== Map1 (T-kininogen 1), Rattus norvegicus ==

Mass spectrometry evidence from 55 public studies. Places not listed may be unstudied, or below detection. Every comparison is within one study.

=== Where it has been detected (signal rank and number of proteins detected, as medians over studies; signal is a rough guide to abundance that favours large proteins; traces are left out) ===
blood plasma | rank 56 of 650 (2 studies, 36 to 75)
urine | rank 130 of 1900 (1 study)
bronchoalveolar lavage fluid | rank 94 of 470 (1 study)
blood serum | rank 54 of 110 (1 study)
cochlea | rank 320 of 2000 (1 study)
muscle | rank 290 of 1400 (1 study)
heart | rank 480 of 3200 (8 studies, middle half 440 to 590)
lung | rank 740 of 6400 (2 studies, 610 to 860)
PC12 cells | rank 620 of 3900 (1 study)
submandibular gland | rank 790 of 4700 (1 study)
primitive heart tube | rank 1100 of 7100 (1 study)
skin | rank 370 of 780 (1 study)
testis | rank 730 of 2900 (2 studies, 590 to 860)
heart primordium | rank 1200 of 7200 (1 study)
heart left ventricle | rank 1100 of 3400 (3 studies, 400 to 1200)
kidney | rank 1400 of 5100 (4 studies, 1100 to 3100)
skeletal muscle | rank 890 of 1700 (1 study)
visual cortex | rank 950 of 1900 (1 study)
liver | rank 1200 of 3100 (10 studies, middle half 820 to 1400)
right ventricle | rank 690 of 1000 (1 study)
spleen | rank 1200 of 2600 (1 study)
heart ventricle | rank 1300 of 2100 (1 study)
ovary | rank 1400 of 2400 (1 study)
brain | rank 1700 of 3300 (3 studies, 670 to 2200)
thymus | rank 1900 of 3800 (1 study)
spinal cord | rank 2700 of 6200 (3 studies, 170 to 3100)
medial prefrontal cortex | rank 2500 of 4500 (1 study)
lateral septum | rank 2500 of 3800 (1 study)
neurointermediate lobe of pituitary | rank 4000 of 7800 (1 study)
cerebellum molecular layer | rank 3500 of 5100 (1 study)
hippocampus | rank 4700 of 8000 (3 studies, 2200 to 5500)

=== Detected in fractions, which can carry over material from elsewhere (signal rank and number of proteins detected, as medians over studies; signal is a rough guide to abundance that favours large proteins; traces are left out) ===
urine, extracellular vesicles | rank 23 of 410 (1 study)
blood plasma, depleted of abundant proteins | rank 53 of 270 (3 studies, 49 to 74)
primary hepatocytes, culture medium | rank 100 of 720 (1 study)
juxtamedullary renal cortex, depleted of abundant proteins | rank 300 of 1500 (1 study)
outer renal cortex, depleted of abundant proteins | rank 310 of 1500 (1 study)

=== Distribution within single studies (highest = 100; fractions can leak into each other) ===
heart 100, lung 51, testis 36, liver 28, down to brain 4

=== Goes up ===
blood serum of adult rats; Walker 256 tumour-bearing vs healthy control, both sedentary: 7.6-fold (n=5)
blood serum of adult rats; trained Walker 256 tumour-bearing vs healthy sedentary control: 7.1-fold (n=5)
bronchoalveolar lavage fluid of adult female Sprague Dawley rats; 1.5 mg/m3 NM-403 MWCNT inhalation vs unexposed, 3 days after exposure: 4.1-fold (n=3)
colon tissue of rats; TNBS-induced ulcerative colitis vs untreated control: 2.3-fold (n=3)
heart tissue of rats; 15 days vs day of myocardial infarction, untreated: 3.2-fold (n=3)
liver of male Sprague-Dawley rats; pork protein diet vs casein diet: 1.7-fold (n=10)
liver of adult female Wistar rats; pregnancy (day 18 of gestation) vs non-pregnant: 1.5-fold (n=7)
lung tissue of rats; 3 h after oleic acid vs before treatment: 4.3-fold (n=3)
lung tissue of rats; 6 h after oleic acid vs before treatment: 4-fold (n=3)
lung tissue of rats; 24 h after oleic acid vs before treatment: 2.1-fold (n=3)
spinal cord of adult Sprague-Dawley rats; cryoapplication spinal cord injury site vs intact (15 h): 14-fold (n=2)

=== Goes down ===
angiotumoroids of primary rat breast tumor cells co-cultured with adipose-derived microvascular fragments in low-attachment culture vs spheroids of rat adipose-derived microvascular fragments grown in low-attachment culture; angiotumoroid (tumor cells plus microvascular fragments) vs microvascular fragment spheroid: quantified only in MVF spheroid (n=4)

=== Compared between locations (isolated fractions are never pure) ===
femoral bone tissue of rats; defect callus with scaffold vs contralateral bone, non-diabetic rats, 21 days: 1.8-fold higher (n=4)
femoral bone tissue of rats; defect callus with scaffold vs contralateral bone, diabetic rats, 21 days: 1.8-fold higher (n=4)
Rattus norvegicus; kidney vs lung: 2.4-fold lower (n=8, technical repeats)
Rattus norvegicus; liver vs brain: 6.4-fold higher (n=8, technical repeats)
Rattus norvegicus; skeletal muscle vs liver, both fresh frozen: 2.1-fold lower (n=4)
Rattus norvegicus; skeletal muscle vs heart: 3.1-fold lower (n=8, technical repeats)
Rattus norvegicus; testis vs liver, both fresh frozen: 4.8-fold lower (n=4)